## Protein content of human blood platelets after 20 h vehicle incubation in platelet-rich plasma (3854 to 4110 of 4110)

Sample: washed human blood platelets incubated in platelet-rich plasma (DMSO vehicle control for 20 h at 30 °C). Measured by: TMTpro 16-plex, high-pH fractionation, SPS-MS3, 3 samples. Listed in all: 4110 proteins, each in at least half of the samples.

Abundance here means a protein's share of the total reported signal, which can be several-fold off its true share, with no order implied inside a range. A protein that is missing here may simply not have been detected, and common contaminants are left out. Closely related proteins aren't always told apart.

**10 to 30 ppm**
id	description
A0A5C2GA41	IGH + IGL c62_light_IGKV2-30_IGKJ1
A8K874	N-alpha-acetyltransferase 35, NatC auxiliary subunit
A8K9X0	Protein YIPF
AFG2B	ATPase family gene 2 protein homolog B
ALS2	Alsin
AMPD3	AMP deaminase 3
APOL1	Apolipoprotein L1
ATP13A2	Polyamine-transporting ATPase 13A2
B3KY28	cDNA FLJ46689 fis, clone TRACH3012106, highly similar to Band 4.1-like protein 3
B4DJ85	cDNA FLJ60587, highly similar to Glomulin
B4DN59	CD44 antigen
B4DPZ5	cDNA FLJ53495, highly similar to Polymerase I and transcript release factor
B4DQM5	cDNA FLJ51277, highly similar to Ganglioside GM2 activator
B7Z1U8	Peptidylprolyl isomerase
B7Z7H8	cDNA FLJ56390, highly similar to Metastasis suppressor protein 1
BAD	BCL2-antagonist of cell death, isoform CRA_c
BOLA3	BolA-like protein 3
CHML	Rab proteins geranylgeranyltransferase component A 2
CHST11	Carbohydrate sulfotransferase 11
CLU	Clusterin
CNN1	Calponin-1
COX17	Cytochrome c oxidase copper chaperone
DCTN2	Dynactin 2 (P50), isoform CRA_c
DDX60	Probable ATP-dependent RNA helicase DDX60
DKFZp686M0562	Uncharacterized protein DKFZp686M0562
FAM54B	Family with sequence similarity 54 member B isoform 1
FAM63A	Ubiquitin carboxyl-terminal hydrolase
GNG8	Guanine nucleotide-binding protein G(I)/G(S)/G(O) subunit gamma-8
HRG	Histidine-rich glycoprotein
IBA57	Iron-sulfur cluster assembly factor IBA57, mitochondrial
IGFBP4	Insulin-like growth factor-binding protein 4
IPO11	Importin-11
ISCA1	Iron-sulfur cluster assembly 1 homolog, mitochondrial
KCMF1	E3 ubiquitin-protein ligase KCMF1
KCTD9	BTB/POZ domain-containing protein KCTD9
KIAA0195	KIAA0195, isoform CRA_a
KXD1	KxDL motif-containing protein 1
MCEMP1	Mast cell-expressed membrane protein 1
MLXIP	MLX-interacting protein
MRPL10	Mitochondrial ribosomal protein L10, isoform CRA_d
MRPL9	Large ribosomal subunit protein bL9m
MTSS2	Protein MTSS 2
MYH14	Myosin-14
NEK1	Serine/threonine-protein kinase Nek1
NES	Nestin, isoform CRA_c
NPTN	Neuroplastin
NSFL1C	NSFL1 cofactor p47
PHB1	Prohibitin 1
PHKG2	Phosphorylase kinase
PIEZO1	Piezo-type mechanosensitive ion channel component
PRKAB2	AMP-activated protein kinase beta 2 non-catalytic subunit isoform B
PTPRF	Protein-tyrosine-phosphatase
RAC3	Ras-related C3 botulinum toxin substrate 3
RYR2	Ryanodine receptor 2
SCO1	Protein SCO1 homolog, mitochondrial
SDF4	45 kDa calcium-binding protein
SLC35D1	Nucleotide sugar transporter SLC35D1
SMIM1	Small integral membrane protein 1
SSH1	Protein phosphatase Slingshot homolog 1
STX2	Syntaxin-2
SVEP1	Sushi, von Willebrand factor type A, EGF and pentraxin domain-containing protein 1
SYNGR2	Synaptogyrin
TES	Testin
TMEM163	Transmembrane protein 163
TMEM164	Transmembrane protein 164
TMEM63B	Mechanosensitive cation channel TMEM63B
TRAPPC1	Trafficking protein particle complex subunit 1
WDR47	WD repeat-containing protein 47

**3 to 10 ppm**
id	name
A0A0B4J203	FIP1-like 1 protein
A0A1U9X8J5	Zinc transporter SLC39A7
A0A5C2H180	IG c666_light_IGKV3-20_IGKJ2
A0A5C2H2D3	IG c1126_light_IGKV3-15_IGKJ1
A0A7S5EXY4	IGH c2999_heavy_IGHV3-7_IGHD3-16_IGHJ3
A8K2Q6	Peptidyl-prolyl cis-trans isomerase
A8K7V7	von Willebrand factor
A8K920	cDNA FLJ76953, highly similar to Homo sapiens plexin B3 (PLXNB3), mRNA
ABHD5	1-acylglycerol-3-phosphate O-acyltransferase ABHD5
ACP6	Lysophosphatidic acid phosphatase type 6
ACTB	Actin, cytoplasmic 1
ALCAM	CD166 antigen
ANK2	Ankyrin-2
ANKRD13D	Ankyrin repeat domain 13 family, member D, isoform CRA_b
ANKRD27	Ankyrin repeat domain-containing protein 27
ANKRD54	Ankyrin repeat domain-containing protein 54
APH1B	Gamma-secretase subunit APH-1B
APOC4-APOC2	Apolipoprotein C-II
B2R888	Monocyte differentiation antigen CD14
B2RA39	cDNA, FLJ94686, highly similar to Homo sapiens complement factor H-related 5 (CFHL5), mRNA
B2RC53	Alpha-(1,3)-fucosyltransferase
B3KNI0	cDNA FLJ14646 fis, clone NT2RP2001883, highly similar to Homo sapiens CGI-01 protein mRNA
B3KNU3	cDNA FLJ30480 fis, clone BRAWH1000174, moderately similar to Rho-GTPase-activating protein 8
B3KSA1	cDNA FLJ35817 fis, clone TESTI2006120, moderately similar to Rattus norvegicus Na+ dependent glucose transporter 1 (Naglt1), mRNA
B3KT50	cDNA FLJ37633 fis, clone BRCOC2017652, highly similar to Band 4.1-like protein 3
B4DII6	Phospholipid-transporting ATPase
B4DIW0	Palmitoyltransferase
B4DP06	5-aminoimidazole-4-carboxamide ribonucleotide formyltransferase
B4DQ92	cDNA FLJ59379, highly similar to Hematopoietic lineage cell-specific protein
B4DXW2	cDNA FLJ60947, highly similar to Coiled-coil domain-containing protein 9
B4DYW0	Mannosyltransferase
B4E0B2	cDNA FLJ51426, highly similar to Adapter-related protein complex 3 beta-1 subunit
B4E0P6	cDNA FLJ56728, highly similar to Tumor necrosis factor receptor superfamily member 14
B7Z474	cDNA FLJ55892, highly similar to PAS domain-containing serine/threonine-protein kinase
B7Z9Y0	cDNA, FLJ78994, highly similar to Homo sapiens solute carrier family 35, member D3 (SLC35D3), mRNA
BCKDK	Branched-chain alpha-ketoacid dehydrogenase kinase
BIN3	Bridging integrator 3
BLOC1S4	Biogenesis of lysosome-related organelles complex 1 subunit 4
BNIP1	Vesicle transport protein SEC20
BORCS7-ASMT	BLOC-1-related complex subunit 7
BTN3A2	Butyrophilin subfamily 3 member A2
C1GALT1	Glycoprotein-N-acetylgalactosamine 3-beta-galactosyltransferase 1
C1orf21	Uncharacterized protein C1orf21
C5orf21	Chromosome 5 open reading frame 21, isoform CRA_b
C6orf47	Uncharacterized protein C6orf47
CD68	Macrosialin
CDIPT	CDP-diacylglycerol--inositol 3-phosphatidyltransferase
CHMP4A	Charged multivesicular body protein 4a
CLYBL	Citramalyl-CoA lyase, mitochondrial
CMC2	COX assembly mitochondrial protein 2 homolog
CMPK2	UMP-CMP kinase 2, mitochondrial
COLGALT1	Procollagen galactosyltransferase 1
CRISPLD1	Cysteine-rich secretory protein LCCL domain-containing 1
CROT	Peroxisomal carnitine O-octanoyltransferase
CSNK1D	Casein kinase I isoform delta
CSTF2	Cleavage stimulation factor subunit 2
DAD1	Dolichyl-diphosphooligosaccharide--protein glycosyltransferase subunit DAD1
DCTN6	Dynactin subunit 6
DDI2	Protein DDI1 homolog 2
DDX17	RNA helicase
DHX36	ATP-dependent DNA/RNA helicase DHX36
DKFZp564C0482	Ribosomal RNA-processing protein 43
DKFZp686P1738	Non-specific serine/threonine protein kinase
DLG4	DLG4 protein
DMKN	Dermokine
DNAJC2	DnaJ homolog subfamily C member 2
DNAL1	Dynein axonemal light chain 1
DNASE2	Deoxyribonuclease II
DPM3	Dolichol-phosphate mannosyltransferase subunit 3
DUSP28	Dual specificity phosphatase 28
EDC3	Enhancer of mRNA-decapping protein 3
EPM2AIP1	EPM2A-interacting protein 1
ERBB2IP	ERBB2IP protein
ERO1B	ERO1-like protein beta
EVA1B	Protein eva-1 homolog B
F9	Coagulation factor IX
FBLN1	Fibulin-1
FBXL8	F-box/LRR-repeat protein 8
FCSK	L-fucose kinase
FKBP7	Peptidyl-prolyl cis-trans isomerase FKBP7
FLJ00124	FLJ00124 protein
FRMD4B	FERM domain-containing protein 4B
FUS	Fusion (Involved in t(1216) in malignant liposarcoma)
GAB1	GRB2-associated-binding protein 1
GGPS1	Geranylgeranyl diphosphate synthase 1, isoform CRA_a
GPSM3	G-protein-signaling modulator 3
GTF3C5	General transcription factor 3C polypeptide 5
GUGU	GUGU gamma form
HAX1	HCLS1-associated protein X-1
hCG_1991723	GDP-D-glucose phosphorylase 1
hCG_31253	HCG31253, isoform CRA_a
HEATR6	HEAT repeat-containing protein 6
HEL-S-298	15-oxoprostaglandin 13-reductase
HEL-S-310	Epididymis secretory protein Li 310
HNRNPAB	Heterogeneous nuclear ribonucleoprotein A/B
HNRNPC	Heterogeneous nuclear ribonucleoproteins C1/C2
HRSP12	2-iminobutanoate/2-iminopropanoate deaminase
HYCC2	Hyccin 2
KBTBD2	Kelch repeat and BTB (POZ) domain containing 2
KLC4	Kinesin light chain 4
LRRC16A	LRRC16A protein
LRRC75A	Leucine-rich repeat-containing protein 75A
LSM3	U6 snRNA-associated Sm-like protein LSm3
LTBP4	Latent-transforming growth factor beta-binding protein 4
MAN1A2	Mannosyl-oligosaccharide 1,2-alpha-mannosidase IB
MAN1B1	Endoplasmic reticulum mannosyl-oligosaccharide 1,2-alpha-mannosidase
MAPK10	Stress-activated protein kinase JNK
MAPKAP1	Target of rapamycin complex 2 subunit MAPKAP1
MARCHF2	E3 ubiquitin-protein ligase MARCHF2
MMP24OS	Protein MMP24OS
MPV17	MpV17 transgene, murine homolog, glomerulosclerosis, isoform CRA_d
MRPL18	Mitochondrial ribosomal protein L18, isoform CRA_b
MRPL58	Peptidyl-tRNA hydrolase ICT1, mitochondrial
MRS2	Magnesium transporter MRS2 homolog, mitochondrial
MTMR1	MTMR1 protein
MYL1	Uncharacterized protein MYL1
NAGLU	Alpha-N-acetylglucosaminidase
ND6	NADH-ubiquinone oxidoreductase chain 6
NLRC3	NLR family CARD domain-containing protein 3
NUP214	Nucleoporin 214kDa, isoform CRA_b
PALM2AKAP2	PALM2-AKAP2 fusion protein
PDF	Peptide deformylase, mitochondrial
PDGFD	Platelet-derived growth factor D
PIAS3	E3 SUMO-protein ligase PIAS3
PIR	Pirin (Iron-binding nuclear protein), isoform CRA_a
PPIAL4A	Peptidyl-prolyl cis-trans isomerase A-like 4A
PPIH	Peptidyl-prolyl cis-trans isomerase
PPP1R11	E3 ubiquitin-protein ligase PPP1R11
PPP4R1	Serine/threonine-protein phosphatase 4 regulatory subunit 1
PSMB5	Proteasome subunit beta type-5
PSMG2	Proteasome assembly chaperone 2
PTPRS	Protein-tyrosine-phosphatase
Q53FV8	Presenilin
Q59FI9	60S ribosomal protein L12
Q6WG78	Antigen MLAA-14
Q96DE1	Uncharacterized protein
Q96NY3	DnaJ-like protein
Q9HAM0	Protein YIPF3
Q9NWD6	cDNA FLJ10101 fis, clone HEMBA1002475, weakly similar to SKIN SECRETORY PROTEIN XP2
RAB1	Epididymis secretory sperm binding protein
RAB28	Ras-related protein Rab-28
RAB29	Ras-related protein Rab-7L1
RAB33B	Ras-related protein Rab-33B
RAB9B	Ras-related protein Rab-9B
RACK1	Receptor of-activated protein C kinase 1
RNF170	E3 ubiquitin-protein ligase RNF170
RNF25	E3 ubiquitin-protein ligase RNF25
RNPC1	RNA-binding region (RNP1, RRM) containing 1, isoform CRA_a
RPH3AL	Rab effector Noc2
RPS28	40S ribosomal protein S28
RPS6	40S ribosomal protein S6
RPS6KB2	Ribosomal protein S6 kinase beta-2
SAAL1	Protein SAAL1
SBF1	Myotubularin-related protein 5
SEC61B	Protein transport protein Sec61 subunit beta
SELENOO	Protein adenylyltransferase SelO, mitochondrial
SEPSECS	O-phosphoseryl-tRNA(Sec) selenium transferase
SEPTIN8	Septin
SFT2D3	Vesicle transport protein SFT2C
SLAMF6	SLAM family member 6
SLC15A4	Solute carrier family 15 member 4
SLC17A5	Solute carrier family 17 (Anion/sugar transporter), member 5, isoform CRA_a
SLC1A5	Neutral amino acid transporter B(0)
SMN2	Survival motor neuron protein isoform 6B
SPTBN4	Spectrin beta chain
STARD3NL	STARD3 N-terminal-like protein
STM7	Type I phosphatidylinositol-4-phosphate 5-kinase beta
STX6	Syntaxin-6
TCEAL3	Transcription elongation factor A protein-like 3
THEM6	Protein THEM6
TIMM29	Mitochondrial import inner membrane translocase subunit Tim29
TMBIM1	Protein lifeguard 3
TMEM11	Transmembrane protein 11, mitochondrial
TMPO	Lamina-associated polypeptide 2, isoforms beta/gamma
TNRC6B	Trinucleotide repeat-containing gene 6B protein
TRAPPC14	Trafficking protein particle complex subunit 14
TRIP12	E3 ubiquitin-protein ligase TRIP12
TSPAN18	Tetraspanin-18
TVP23C	Golgi apparatus membrane protein TVP23 homolog C
UBE2G1	Ubiquitin-conjugating enzyme E2 G1
USP11	Ubiquitin carboxyl-terminal hydrolase
VAMP3	Vesicle-associated membrane protein 3
VEZT	Vezatin
WASH2P	WAS protein family homolog 2
WWP1	NEDD4-like E3 ubiquitin-protein ligase WWP1
XIRP2	Xin actin-binding repeat-containing protein 2
YIPF4	Protein YIPF4
ZC3HDC1	Poly (ADP-ribose) polymerase family, member 12, isoform CRA_b
ZNF185	Zinc finger protein 185